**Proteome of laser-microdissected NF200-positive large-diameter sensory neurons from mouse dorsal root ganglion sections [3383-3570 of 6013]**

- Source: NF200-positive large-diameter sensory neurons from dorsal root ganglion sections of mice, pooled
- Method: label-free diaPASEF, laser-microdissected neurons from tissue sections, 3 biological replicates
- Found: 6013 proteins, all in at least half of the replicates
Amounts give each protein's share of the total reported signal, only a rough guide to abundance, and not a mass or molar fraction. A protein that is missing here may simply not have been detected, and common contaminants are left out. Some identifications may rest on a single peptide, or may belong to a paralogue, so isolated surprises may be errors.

Probable cytosolic iron-sulfur protein assembly protein CIAO1 (Ciao1) [Q99KN2]: 40 ppm; MAP kinase-activated protein kinase 5 (Mapkapk5) [O54992]: 40 ppm; Large ribosomal subunit protein bL19m (Mrpl19) [Q9D338]: 40 ppm; Lipid scramblase CLPTM1L (Clptm1l) [Q8BXA5]: 40 ppm; Adhesion G-protein coupled receptor G1 (Adgrg1) [Q8K209]: 40 ppm; Rho GTPase-activating protein 28 (Arhgap28) [Q8BN58]: 40 ppm; Ubiquitin-like protein 7 (Ubl7) [Q91W67]: 40 ppm; Rab GTPase-binding effector protein 2 (Rabep2) [Q91WG2]: 40 ppm; U8 snoRNA-decapping enzyme (Nudt16) [Q6P3D0]: 40 ppm; Small ribosomal subunit protein uS12m (Mrps12) [O35680]: 40 ppm; Nucleolar protein 4-like (Nol4l) [Q6DIB4]: 40 ppm; Dedicator of cytokinesis protein 3 (Dock3) [Q8CIQ7]: 40 ppm; Low-density lipoprotein receptor-related protein 11 (Lrp11) [Q8CB67]: 40 ppm; Prostaglandin reductase 2 (Ptgr2) [Q8VDQ1]: 40 ppm; Cyclin-H (Ccnh) [Q61458]: 40 ppm.
Translin-associated protein X (Tsnax) [Q9QZE7]: 40 ppm; Phosphatidylinositol 3-kinase catalytic subunit type 3 (Pik3c3) [Q6PF93]: 40 ppm; Protein FAM136A (Fam136a) [Q9CR98]: 40 ppm; Aflatoxin B1 aldehyde reductase member 2 (Akr7a2) [Q8CG76]: 40 ppm; E3 ubiquitin-protein ligase MARCHF6 (Marchf6) [Q6ZQ89]: 40 ppm; Nischarin (Nisch) [Q80TM9]: 39 ppm; Protein ITPRID2 (Itprid2) [Q922B9]: 39 ppm; ATP-dependent Clp protease proteolytic subunit, mitochondrial (Clpp) [O88696]: 39 ppm; Ras-related protein Rab-21 (Rab21) [P35282]: 39 ppm; Transmembrane protein 87A (Tmem87a) [Q8BXN9]: 39 ppm; C2 domain-containing protein 2 (C2cd2) [E9Q3C1]: 39 ppm; Vacuolar ATPase assembly protein VMA22 (Vma22) [Q8VE99]: 39 ppm; Protein O-glucosyltransferase 3 (Poglut3) [G5E897]: 39 ppm; Leucine-rich repeat-containing protein 20 (Lrrc20) [Q8CI70]: 39 ppm; Atypical kinase COQ8A, mitochondrial (Coq8a) [Q60936]: 39 ppm.
Ergosterol biosynthetic protein 28 homolog (Erg28) [Q9ERY9]: 39 ppm; Protein canopy homolog 4 (Cnpy4) [Q8BQ47]: 39 ppm; Zinc finger RNA binding protein 2 (Zfr2) [E9Q5M4]: 39 ppm; Activating signal cointegrator 1 (Trip4) [Q9QXN3]: 39 ppm; Long-chain fatty acid transport protein 3 (Slc27a3) [O88561]: 39 ppm; Echinoderm microtubule-associated protein-like 4 (Eml4) [Q3UMY5]: 39 ppm; Myotubularin-related protein 5 (Sbf1) [Q6ZPE2]: 39 ppm; Proliferating cell nuclear antigen (Pcna) [P17918]: 39 ppm; Serine/threonine-protein phosphatase CPPED1 (Cpped1) [Q8BFS6]: 39 ppm; Mitochondrial outer membrane protein SLC25A46 (Slc25a46) [Q9CQS4]: 39 ppm; RalBP1-associated Eps domain-containing protein 2 (Reps2) [Q80XA6]: 39 ppm; Protein O-mannosyl-transferase TMTC3 (Tmtc3) [Q8BRH0]: 39 ppm; Transportin-2 (Tnpo2) [Q99LG2]: 39 ppm; Caveolae-associated protein 2 (Cavin2) [Q63918]: 39 ppm; Arfaptin-1 (Arfip1) [G5E8V9]: 39 ppm.
DmX-like protein 1 (Dmxl1) [Q6PNC0]: 39 ppm; Rhotekin (Rtkn) [Q8C6B2]: 39 ppm; Protein PBDC1 (Pbdc1) [Q9D0B6]: 39 ppm; Aftiphilin (Aftph) [Q80WT5]: 39 ppm; TSC22 domain family protein 3 (Tsc22d3) [Q9Z2S7]: 39 ppm; Fascin (Fscn1) [Q61553]: 39 ppm; Protein MTSS 1 (Mtss1) [Q8R1S4]: 39 ppm; Thrombospondin-1 (Thbs1) [P35441]: 39 ppm; E3 ubiquitin-protein ligase Itchy (Itch) [Q8C863]: 39 ppm; BCL2/adenovirus E1B 19 kDa protein-interacting protein 3-like (Bnip3l) [Q9Z2F7]: 39 ppm; Mth938 domain-containing protein (Aamdc) [Q8R0P4]: 39 ppm; RalBP1-associated Eps domain-containing protein 1 (Reps1) [O54916]: 39 ppm; Mid1-interacting protein 1 (Mid1ip1) [Q9CQ20]: 39 ppm; Protein VAC14 homolog (Vac14) [Q80WQ2]: 39 ppm; Small ribosomal subunit protein uS15m (Mrps15) [Q9DC71]: 39 ppm.
Stromal interaction molecule 2 (Stim2) [P83093]: 39 ppm; ADP-sugar pyrophosphatase (Nudt5) [Q9JKX6]: 39 ppm; Beta-catenin-like protein 1 (Ctnnbl1) [Q9CWL8]: 39 ppm; Signal transducer and transcription activator 6 (Stat6) [P52633]: 39 ppm; Transmembrane protein 126A (Tmem126a) [Q9D8Y1]: 39 ppm; Protein phosphatase 1 regulatory subunit 37 (Ppp1r37) [Q8BKR5]: 39 ppm; Superkiller complex protein 2 (Skic2) [Q6NZR5]: 39 ppm; tRNA (uracil-5-)-methyltransferase homolog A (Trmt2a) [Q8BNV1]: 39 ppm; PDZ and LIM domain protein 5 (Pdlim5) [Q8CI51]: 39 ppm; P2X purinoceptor 3 (P2rx3) [Q3UR32]: 39 ppm; Heat shock 70 kDa protein 1-like (Hspa1l) [P16627]: 38 ppm; Trafficking protein particle complex subunit 12 (Trappc12) [Q8K2L8]: 38 ppm; Inositol hexakisphosphate kinase 1 (Ip6k1) [Q6PD10]: 38 ppm; RNA-binding protein 15 (Rbm15) [Q0VBL3]: 38 ppm; Coiled-coil domain-containing protein 90B, mitochondrial (Ccdc90b) [Q8C3X2]: 38 ppm.
Protein SCO2 homolog, mitochondrial (Sco2) [Q8VCL2]: 38 ppm; Aldehyde dehydrogenase, cytosolic 1 (Aldh1a7) [O35945]: 38 ppm; Endothelin-converting enzyme 1 (Ece1) [Q4PZA2]: 38 ppm; SWI/SNF-related matrix-associated actin-dependent regulator of chromatin subfamily A member 4 (Smarca4) [Q3TKT4]: 38 ppm; Keratinocyte-associated transmembrane protein 2 (Kct2) [Q8K201]: 38 ppm; Charged multivesicular body protein 1B2 (Chmp1b2) [Q9CQD4]: 38 ppm; CD2 antigen cytoplasmic tail-binding protein 2 (Cd2bp2) [Q9CWK3]: 38 ppm; Carbonyl reductase [NADPH] 3 (Cbr3) [Q8K354]: 38 ppm; Guanine nucleotide-binding protein subunit beta-5 (Gnb5) [P62881]: 38 ppm; Zinc finger protein 638 (Znf638) [Q61464]: 38 ppm; Disks large homolog 1 (Dlg1) [Q811D0]: 38 ppm; Metastasis-associated protein MTA1 (Mta1) [Q8K4B0]: 38 ppm; Alpha-ketoglutarate-dependent dioxygenase alkB homolog 3 (Alkbh3) [Q8K1E6]: 38 ppm; Valine--tRNA ligase, mitochondrial (Vars2) [Q3U2A8]: 38 ppm; 5'-3' exoribonuclease 2 (Xrn2) [Q9DBR1]: 38 ppm.
Large ribosomal subunit protein mL64 (Gadd45gip1) [Q9CR59]: 38 ppm; Serine and arginine-rich splicing factor 11 (Srsf11) [Q3UIX4]: 38 ppm; Biogenesis of lysosome-related organelles complex 1 subunit 1 (Bloc1s1) [O55102]: 38 ppm; SH3 and PX domain-containing protein 2B (Sh3pxd2b) [A2AAY5]: 38 ppm; TraB domain-containing protein (Trabd) [Q99JY4]: 38 ppm; Interferon-induced protein with tetratricopeptide repeats 3 (Ifit3) [Q64345]: 38 ppm; Insulin-like growth factor-binding protein 7 (Igfbp7) [Q61581]: 38 ppm; Podoplanin (Pdpn) [Q62011]: 38 ppm; SWI/SNF-related matrix-associated actin-dependent regulator of chromatin subfamily D member 1 (Smarcd1) [Q61466]: 38 ppm; Transmembrane protein 11, mitochondrial (Tmem11) [Q8BK08]: 38 ppm; Abl interactor 2 (Abi2) [P62484]: 38 ppm; Transmembrane protein 209 (Tmem209) [Q8BRG8]: 38 ppm; Neutral amino acid transporter B(0) (Slc1a5) [P51912]: 38 ppm; Iron-sulfur cluster co-chaperone protein HscB (Hscb) [Q8K3A0]: 38 ppm; Serine/threonine-protein kinase WNK1 (Wnk1) [P83741]: 38 ppm.
Leucine-rich repeat flightless-interacting protein 2 (Lrrfip2) [Q91WK0]: 38 ppm; Testis development-related protein (Tdrp) [Q8C5P7]: 38 ppm; LIM domain and actin-binding protein 1 (Lima1) [Q9ERG0]: 38 ppm; Cyclin-dependent kinase 11B (Cdk11b) [P24788]: 38 ppm; Ribose-phosphate pyrophosphokinase 2 (Prps2) [Q9CS42]: 38 ppm; Syntaxin-17 (Stx17) [Q9D0I4]: 38 ppm; Neurofascin (Nfasc) [Q810U3]: 38 ppm; Epsilon-sarcoglycan (Sgce) [O70258]: 38 ppm; Probable aminopeptidase NPEPL1 (Npepl1) [Q6NSR8]: 38 ppm; Transportin-3 (Tnpo3) [Q6P2B1]: 38 ppm; Serine/threonine-protein kinase A-Raf (Araf) [P04627]: 38 ppm; Zinc finger protein 706 (Znf706) [Q9D115]: 38 ppm; Acireductone dioxygenase (Adi1) [Q99JT9]: 38 ppm; Phospholipid transfer protein C2CD2L (C2cd2l) [Q80X80]: 38 ppm; Sickle tail protein (Skt) [A2AQ25]: 38 ppm.
Lysosomal acid glucosylceramidase (Gba1) [P17439]: 38 ppm; E3 ubiquitin-protein ligase makorin-2 (Mkrn2) [Q9ERV1]: 38 ppm; Rho guanine nucleotide exchange factor 1 (Arhgef1) [Q61210]: 38 ppm; GATOR2 complex protein WDR24 (Wdr24) [Q8CFJ9]: 38 ppm; Transmembrane protein 229A (Tmem229a) [B9EJI9]: 38 ppm; Zinc finger SWIM domain-containing protein 8 (Zswim8) [Q3UHH1]: 38 ppm; D-glutamate cyclase, mitochondrial (Dglucy) [Q8BH86]: 38 ppm; Cyclin-dependent kinase 7 (Cdk7) [Q03147]: 38 ppm; B-cell receptor-associated protein 29 (Bcap29) [Q61334]: 38 ppm; E3 ubiquitin ligase Rnf121 (Rnf121) [Q8R1Z9]: 38 ppm; Replication factor C subunit 1 (Rfc1) [P35601]: 38 ppm; Axin interactor, dorsalization-associated protein (Aida) [Q8C4Q6]: 37 ppm; Lon protease homolog 2, peroxisomal (Lonp2) [Q9DBN5]: 37 ppm; GPI ethanolamine phosphate transferase 2 (Pigg) [D3Z3Y1]: 37 ppm; Regulator of MON1-CCZ1 complex (Rmc1) [Q8VC42]: 37 ppm.
Syncoilin (Sync) [Q9EPM5]: 37 ppm; Major urinary protein 18 (Mup18/Mup17/Mup6/…) [A2BIM8]: 37 ppm; Arylsulfatase A (Arsa) [P50428]: 37 ppm; WD repeat-containing protein 47 (Wdr47) [Q8CGF6]: 37 ppm; OX-2 membrane glycoprotein (Cd200) [O54901]: 37 ppm; VPS10 domain-containing receptor SorCS2 (Sorcs2) [Q9EPR5]: 37 ppm; Squalene monooxygenase (Sqle) [P52019]: 37 ppm; Ubiquitin-conjugating enzyme E2 G2 (Ube2g2) [P60605]: 37 ppm; Asparaginyl-tRNA synthetase (Nars2) [Q8BGV0]: 37 ppm; TGF-beta-activated kinase 1 and MAP3K7-binding protein 3 (Tab3) [Q571K4]: 37 ppm; Serine/threonine-protein kinase Nek1 (Nek1) [P51954]: 37 ppm; Breakpoint cluster region protein (Bcr) [Q6PAJ1]: 37 ppm; Armadillo repeat-containing X-linked protein 1 (Armcx1) [Q9CX83]: 37 ppm; Calmodulin-regulated spectrin-associated protein 3 (Camsap3) [Q80VC9]: 37 ppm; Acyl-CoA (8-3)-desaturase (Fads1) [Q920L1]: 37 ppm.
Receptor-type tyrosine-protein phosphatase zeta (Ptprz1) [B9EKR1]: 37 ppm; Alpha-N-acetylneuraminide alpha-2,8-sialyltransferase (St8sia1) [Q64687]: 37 ppm; MMS19 nucleotide excision repair protein homolog (Mms19) [Q9D071]: 37 ppm; Probable phospholipid-transporting ATPase IIB (Atp9b) [P98195]: 37 ppm; Cytosolic carboxypeptidase 1 (Agtpbp1) [Q641K1]: 37 ppm; Sialate O-acetylesterase (Siae) [P70665]: 37 ppm; Ribosomal L1 domain-containing protein 1 (Rsl1d1) [Q8BVY0]: 37 ppm; 3'-5' RNA helicase YTHDC2 (Ythdc2) [B2RR83]: 37 ppm; Lysophosphatidic acid phosphatase type 6 (Acp6) [Q8BP40]: 37 ppm; Mitochondrial Rho GTPase 2 (Rhot2) [Q8JZN7]: 37 ppm; Rab proteins geranylgeranyltransferase component A 1 (Chm) [Q9QXG2]: 37 ppm; Cytohesin-1 (Cyth1) [Q9QX11]: 37 ppm; Phosphoribosyl pyrophosphate synthase-associated protein 2 (Prpsap2) [Q8R574]: 37 ppm; Lanosterol synthase (Lss) [Q8BLN5]: 37 ppm; Protein pelota homolog (Pelo) [Q80X73]: 37 ppm.
Large ribosomal subunit protein uL29m (Mrpl47) [Q8K2Y7]: 37 ppm; Holocytochrome c-type synthase (Hccs) [P53702]: 37 ppm; Catenin alpha-2 (Ctnna2) [Q61301]: 37 ppm; Phosphatidate cytidylyltransferase 1 (Cds1) [P98191]: 37 ppm; Actin-binding LIM protein 2 (Ablim2) [Q8BL65]: 37 ppm; Haloacid dehalogenase-like hydrolase domain-containing 5 (Hdhd5) [Q91WM2]: 37 ppm; Bcl-2-like protein 1 (Bcl2l1) [Q64373]: 37 ppm; Endoplasmic reticulum aminopeptidase 1 (Erap1) [Q9EQH2]: 37 ppm; Tudor domain-containing protein 7 (Tdrd7) [Q8K1H1]: 37 ppm; Band 4.1-like protein 1 (Epb41l1) [Q9Z2H5]: 37 ppm; Calcium-independent phospholipase A2-gamma (Pnpla8) [Q8K1N1]: 37 ppm; Cleavage and polyadenylation specificity factor subunit 1 (Cpsf1) [Q9EPU4]: 37 ppm; Large ribosomal subunit protein uL15m (Mrpl15) [Q9CPR5]: 37 ppm; Uridine diphosphate glucose pyrophosphatase NUDT14 (Nudt14) [Q9D142]: 37 ppm; Ubiquitin carboxyl-terminal hydrolase 25 (Usp25) [P57080]: 37 ppm.
Inactive C-alpha-formylglycine-generating enzyme 2 (Sumf2) [Q8BPG6]: 37 ppm; Epsin-2 (Epn2) [Q8CHU3]: 37 ppm; Katanin p80 WD40 repeat-containing subunit B1 (Katnb1) [Q8BG40]: 37 ppm; E3 ubiquitin-protein ligase RNF181 (Rnf181) [Q9CY62]: 37 ppm; Cerebellar degeneration-related protein 2 (Cdr2) [P97817]: 37 ppm; Nicotinamide/nicotinic acid mononucleotide adenylyltransferase 1 (Nmnat1) [Q9EPA7]: 36 ppm; Nuclease EXOG, mitochondrial (Exog) [Q8C163]: 36 ppm; GTP-binding protein 4 (Gtpbp4) [Q99ME9]: 36 ppm.